# Clostridioides difficile rpoA (DNA-directed RNA polymerase subunit alpha)

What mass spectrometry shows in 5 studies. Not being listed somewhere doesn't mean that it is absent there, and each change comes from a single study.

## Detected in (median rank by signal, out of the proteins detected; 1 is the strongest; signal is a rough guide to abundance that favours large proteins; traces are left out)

- cultured cells (Clostridioides difficile with Agathobacter rectalis) — #74 of 1700 (1 study)
- cultured cells — #93 of 1600 (3 studies, 87 to 110)
- spores — #180 of 1100 (1 study)

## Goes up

- spores vs vegetative cells, in spores of Clostridioides difficile 630 vs vegetative cells of Clostridioides difficile 630 grown in culture: 1.6-fold (n=3)